## Prex2 (Phosphatidylinositol 3,4,5-trisphosphate-dependent Rac exchanger 2 protein), Mus musculus

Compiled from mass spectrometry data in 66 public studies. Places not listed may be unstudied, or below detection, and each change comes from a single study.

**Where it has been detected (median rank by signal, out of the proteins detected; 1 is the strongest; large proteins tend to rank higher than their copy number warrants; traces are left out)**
liver endothelial cells; no. 1400 of 4100 (1 study)
kidney glomerulus; no. 2600 of 8800 (1 study)
glomeruli; no. 2800 of 9700 (1 study)
glomerular endothelial cells; no. 1900 of 4000 (1 study)
mesangial cells; no. 1900 of 3500 (1 study)
bEnd.3 cells; no. 2400 of 5300 (2 studies, 1600 to 3200)
liver sinusoidal endothelial cells; no. 2900 of 6500 (1 study)
cortical GFP-negative cells; no. 2600 of 4700 (1 study)
brain; no. 3100 of 6300 (14 studies, middle half 2800 to 3600)
prefrontal cortex; no. 3200 of 6300 (2 studies, 2600 to 3900)
thalamus; no. 3900 of 8800 (1 study)
forebrain; no. 3600 of 7600 (1 study)
retina; no. 3600 of 7300 (1 study)
cerebellum; no. 3400 of 6600 (5 studies, 2900 to 3900)
hippocampus; no. 3600 of 6500 (9 studies, middle half 2500 to 3800)
striatum; no. 4100 of 8300 (2 studies, 2900 to 5300)
nucleus accumbens; no. 3300 of 5400 (1 study)
lung; no. 3800 of 6600 (11 studies, middle half 1900 to 3900)
kidney; no. 5100 of 11000 (1 study)
subcutaneous adipose tissue; no. 4700 of 8700 (1 study)
brown adipose tissue; no. 4000 of 6100 (3 studies, 2800 to 4300)
cortical astrocytes; no. 4200 of 6500 (1 study)
visceral adipose tissue; no. 5000 of 8700 (1 study)
liver; no. 5700 of 11000 (1 study)
thoracic aorta; no. 5300 of 7900 (1 study)

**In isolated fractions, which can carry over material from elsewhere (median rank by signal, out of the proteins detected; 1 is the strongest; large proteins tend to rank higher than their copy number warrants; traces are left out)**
reprogrammed hepatocytes, culture medium; no. 310 of 1700 (1 study)
brain, membranes; no. 820 of 4300 (2 studies, 730 to 900)
hippocampus, P2 membrane fraction; no. 750 of 2900 (1 study)
cerebral cortex, synaptoneurosomes; no. 1700 of 8600 (1 study)

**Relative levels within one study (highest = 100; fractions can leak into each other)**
brain 100, kidney 42, liver 32
cerebellum 100, hippocampus 58, septum 53, frontal cortex 47, down to tectum 33

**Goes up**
high-fat diet vs normal chow diet — interscapular brown adipose tissue of mice — 1.3x (n=4)
lysolecithin lesion at 7 dpi vs no injection — corpus callosum of mice — 1.7x (n=4)

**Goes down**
6-AN/Cys@ZIF-8 (24 h) vs untreated — mouse Hepa1-6 hepatoma cells — 3x (n=4)
Lrrc58 knockdown vs scramble shRNA — liver of adult male C57BL/6J mice — 1.3x (n=7)

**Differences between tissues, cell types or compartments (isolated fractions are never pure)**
cerebellum vs frontal cortex — Mus musculus — 2.1x higher (n=8)
kidney vs brain — Mus musculus — 2.9x lower (n=2)
kidney vs brain — Mus musculus — 2.4x lower (n=2)
liver vs brain — Mus musculus — 3.7x lower (n=2)
liver vs brain — Mus musculus — 3.1x lower (n=2)
podocytes vs endothelial cells — Mus musculus — quantified only in endothelial (n=5)

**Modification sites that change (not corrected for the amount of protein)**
S1074 phosphorylation (Q3LAC4): pilocarpine-induced status epilepticus vs mock treatment, both 4 h after, diazepam given to both — hippocampus of adult male C57BL/6N mice — 1.9x higher (n=4)
S1074 phosphorylation (Q3LAC4): pilocarpine-induced status epilepticus vs mock treatment, both 24 h after, diazepam given to both — hippocampus of adult male C57BL/6N mice — 1.6x higher (n=4)